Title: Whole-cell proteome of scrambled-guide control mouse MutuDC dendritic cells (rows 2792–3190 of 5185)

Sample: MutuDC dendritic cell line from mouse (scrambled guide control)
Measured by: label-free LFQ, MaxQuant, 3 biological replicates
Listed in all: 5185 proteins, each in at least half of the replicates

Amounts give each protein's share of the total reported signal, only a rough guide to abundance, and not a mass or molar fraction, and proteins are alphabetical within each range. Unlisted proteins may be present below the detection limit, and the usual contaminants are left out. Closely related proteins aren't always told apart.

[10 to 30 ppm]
Aak1
Aatf
Abcf3
Abhd16a
Acot8
Adar
Adcy7
Add3
Adi1
Adprs
Ak3
Alad
Anapc2
Anapc4
Anln
Antxr2
Aplp2
Arfgap3
Arhgap15
Arl2
Arln
Arpin
Asap1
Asap2
Ate1
Atg4b
Atp6v1d
Atp8a1
B4galnt1
Bacc1
Bag5
Bmp2k
Bnip1
Bola2
Bsg
Bub1b
Cactin
Casp2
Cbfa2t3
Cbr1
Ccdc86
Ccs
Cd84
Cdkn2a
Cenpe
Cggbp1
Chd1
Chmp2a
Chmp3
Chp1
Ciao2b
Cnot2
Cnot3
Cnot7
Cog1
Cog2
Cog3
Cog5
Col4a1
Commd1
Commd4
Cox15
Cox6a1
Cpsf4
Cpt1a
Cpt2
Cwc22
Cwc27
Cyb5r1
Dapk2
Dbr1
Dcaf5
Dcaf7
Dcaf8
Dck
Dctn5
Dctn6
Ddx49
Ddx50
Ddx56
Denr
Derl1
Dhodh
Dhrs13
Dhx36
Dis3l2
Dlgap4
Dnah8
Dnajc17
Dok3
Dus3l
Ehmt1
Ehmt2
Elf1
Emc3
Endod1
Eno3
Enoph1
Ep400
Epb41
Erc1
Eri1
Exoc3
Exoc5
Exoc7
Exosc1
Exosc6
Exosc9
Fam177a1
Fam91a1
Fbxo6
Fes
Fig4
Filip1l
Fli1
Fnbp4
Foxk1
Fxn
Gadd45gip1
Gcdh
Gclc
Git1
Gkap1
Glb1
Glrx2
Gnaq
Gnpnat1
Golm1
Gpatch11
Gpkow
Gsk3b
Gtf2e1
Gtf2e2
Hccs
Hdac4
Hdhd2
Hexim1
Hgh1
Hgs
Hibadh
Hibch
Hirip3
Hm13
Igbp1
Ikbkg
Inf2
Ino80
Inpp1
Inpp5b
Ints14
Ints6
Iscu
Itm2b
Itpr3
Iws1
Jmjd1c
Junb
Keap1
Kif22
Klc2
Kri1
Krr1
Lactb
Lias
Lnpk
Lrch1
Lrch3
Lrch4
Lrpap1
LRWD1
Ltn1
Ly86
Lyz2
Maip1
Map2k3
Map2k6
Map4k4
Map4k5
Mapre2
Mcu
Mdp1
Med1
Med12
Med17
Mettl16
Mien1
Mmut
Mnat1
Morf4l2
Mpst
Mrfap1
Mrpl10
Mrpl19
Mrpl22
Mrpl27
Mrpl40
Mrpl45
Mrps2
Mrps23
Mrps26
Mrps27
Mrps31
Mrps35
Mrps9
Msmo1
Msrb3
Mtmr14
Mycbp
Mycbp2
Myd88
Ncapd3
Ncbp3
Nckipsd
Ndufb3
Ndufb4
Ndufb5
Ndufb9
Ndufs4
Ndufv3
Nek9
Nelfa
Nhlrc2
Nif3l1
Nol11
Nop9
Nptn
Nr3c1
Nsmce1
Nsmce3
Nudcd3
Nudt16l1
Osbpl9
Otulin
Paip1
Paxbp1
Pbdc1
Pclaf
Pcyt1a
Pcyt2
Pdcd2
Pde6d
Pdpk1
Pgrmc2
Phax
Phf6
Phka2
Phpt1
Pi4kb
Pin4
Plcb2
Plcl2
Plgrkt
Plin2
Plk1
Pno1
Poglut2
Polb
Poldip2
Pom121
Ppif
Ppil2
Ppil4
Ppox
Ppp1r14a
Ppp1r2
Praf2
Prc1
Prkra
Prmt3
Prpf39
Prrc1
Psen1
Psph
Ptgr2
Pus1
Q3UE31 – Uncharacterized protein KIAA0930 homolog
Q80X32 – UPF0461 protein C5orf24 homolog
Q9D937 – Uncharacterized protein C11orf98 homolog
Qrich1
Rab11fip1
Rabgap1
Ralgapb
Ranbp10
Rap2c/Rap2a
Rcl1
Rel
Rer1
Rexo4
Ric8a
Rmi1
Rnmt
Rpap3
Rpe
Rpia
Rufy3
Rwdd4
Sap30
Sars2
Sass6
Scaf1
Scyl2
Sdad1
Sema4d
Sfxn3
Shmt1
Sirt2
Slc25a20
Slc25a22
Slc2a6
Slc30a7
Slc35e1
Slc39a7
Slx9
Smad1
Smad2
Smad4
Smarca2
Smarcd1
Sntb2
Snx12
Sp3
Spg21
Spint1
Sra1
Ss18
Stom
Stub1
Suclg2
Surf6
Synrg
Tab1
Tars2
Tbc1d17
Tbc1d8
Tdrkh
Tep1
Tfdp1
Thoc3
Thoc7
Tigar
Tjp2
Tle3
Tmco1
Tmem109
Topbp1
Tor1a
Tor1aip2
Tpp1
Trabd
Traf3ip3
Traf7
Trmt5
Tsga10
Tspan31
Ttc1
Ttf2
Tuba1a/Tuba3a
Tubgcp2
Txndc16
Ubash3b
Ube2e1
Ube2g2
Ube2o
Ube2v2
Ubl7
Ubp1
Ubr2
Use1
Ush1c
Usp24
Usp38
Usp48
Utp11
Utp14a
Vps26c
Vps52
Vps53
Vrk3
Washc1
Wdfy1
Wdr48
Wdr70
Wdr74
Wdr77
Wdr91
Wrnip1
Xpo4
Xrcc1
Xrn1
Yars2
Ythdf1
Zc3h13
Zc3hc1
Zdhhc13
Zfand2b
Zfpl1
Znf598
Zranb2
Zwint